Title: Acyl-coenzyme A synthetase ACSM2, mitochondrial (Acsm2), Mus musculus [Q8K0L3]

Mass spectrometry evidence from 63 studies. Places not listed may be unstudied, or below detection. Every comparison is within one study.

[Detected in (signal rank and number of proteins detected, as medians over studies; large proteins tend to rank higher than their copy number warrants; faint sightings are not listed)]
• kidney tubules | #4 of 6100 (2 studies, 3 to 5)
• kidney | #15 of 4600 (29 studies, middle half 8 to 39)
• kidney (Mus musculus with Mouse kidney parvovirus) | #40 of 2100 (1 study)
• kidney cortex | #91 of 1800 (1 study)
• kidney glomerulus | #230 of 8800 (1 study)
• glomerulus | #220 of 5100 (4 studies, 190 to 530)
• glomeruli | #310 of 9700 (1 study)
• renal proximal tubule cells | #160 of 2000 (1 study)
• mesangial cells | #370 of 3500 (1 study)
• abscess interface (Mus musculus with Staphylococcus aureus) | #320 of 2200 (1 study)
• kidney abscess (Mus musculus with Staphylococcus aureus) | #330 of 2100 (1 study)
• glomerular endothelial cells | #620 of 4000 (1 study)
• podocytes | #600 of 3500 (1 study)
• urine | #490 of 2000 (1 study)
• cerebrospinal fluid | #660 of 1800 (1 study)
• liver | #3100 of 5500 (15 studies, middle half 2000 to 3300)
• stomach | #4600 of 7700 (1 study)

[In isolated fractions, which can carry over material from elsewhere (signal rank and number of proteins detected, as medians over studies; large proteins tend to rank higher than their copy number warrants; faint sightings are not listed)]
• kidney, nuclear extract | #9 of 7200 (1 study)
• kidney, mitochondria | #6 of 1100 (2 studies, 4 to 7)
• kidney tubular epithelial cells, mitochondria | #19 of 1400 (1 study)
• kidney, extracted fraction | #53 of 2300 (1 study)
• kidney, decellularized extracellular matrix | #21 of 110 (1 study)
• kidney, integral membranes | #150 of 1700 (1 study)
• liver, nuclear extract | #690 of 6500 (1 study)

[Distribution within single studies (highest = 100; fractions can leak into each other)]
• kidney mitochondria 100, heart mitochondria 1, liver mitochondria 1, brown adipose tissue mitochondria 1
• kidney 100, lung 22, heart 21, skeletal muscle 20, down to spleen 13
• kidney 100, liver 7, brain 6
• kidney 100, liver 8, brain 4
• kidney 100, liver 1

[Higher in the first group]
• kidney of C57BL/6J mice; 4 weeks vs 1 week of age: 11× (n=10)
• liver of male C57BL/6 mice; NPLC0393 vs no NPLC0393, both with CCl4: 1.6× (n=3)

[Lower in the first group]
• kidney of adult mice; unilateral ureteral obstruction vs sham operation: 8.2× (n=5)
• mitochondria isolated from liver of adult C3H/HeJ mice; DEN-induced tumor vs nontumor tissue of DEN-treated mice: 6.4× (n=9)
• liver of male C57BL/6 mice; CCl4 vs olive oil control: 2× (n=3)
• liver of C57BL/6J mice; 4 weeks vs 1 week of age: 220× (n=10)
• liver of mice; high-fat diet vs normal chow diet: 2.1× (n=8)
• primary proximal tubule cells cultured from kidneys of 24-week-old mice; proximal tubule-specific Atg7 knockout vs control: 5.6× (n=3)

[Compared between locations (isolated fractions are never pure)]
• Mus musculus; abscess interface vs cortex, 10 days post infection: quantified only in Cortex 10 dpi (n=2)
• Mus musculus mitochondria; heart vs brown adipose tissue: 3.7× higher (n=5)
• Mus musculus mitochondria; kidney vs liver: 140× higher (n=5)
• Mus musculus; kidney vs brain: 16× higher (n=2)
• Mus musculus; kidney vs brain: 25× higher (n=2)
• Mus musculus nuclear extract; kidney vs liver, ZT4: 32× higher (n=3)
• Mus musculus nuclear extract; kidney vs liver, ZT7: 290× higher (n=3)
• Mus musculus nuclear extract; kidney vs liver, ZT10: 290× higher (n=3)
• Mus musculus; abscess vs cortex, 4 days post infection: 4.4× lower (n=3)
• Mus musculus; liver vs kidney: 5.5× lower (n=4)
• Mus musculus; liver vs brain: 2× higher (n=2)